# Pseudomonas phage phiKZ Q8SCM8 (PHIKZ284)

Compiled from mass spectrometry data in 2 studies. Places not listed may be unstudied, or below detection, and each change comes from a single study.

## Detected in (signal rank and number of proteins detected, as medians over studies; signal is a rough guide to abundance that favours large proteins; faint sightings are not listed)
- cultured cells (Pseudomonas aeruginosa with Pseudomonas phage phiKZ)	no. 240 of 3000 (2 studies, 87 to 390)

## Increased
- Pseudomonas aeruginosa cells grown in culture | phiKZ infection (5 min) vs uninfected, without Juk | 15× (n=3)

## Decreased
- Pseudomonas aeruginosa cells grown in culture | Juk-expressing vs Juk-lacking cells, both infected with phiKZ for 5 min | 5× (n=3)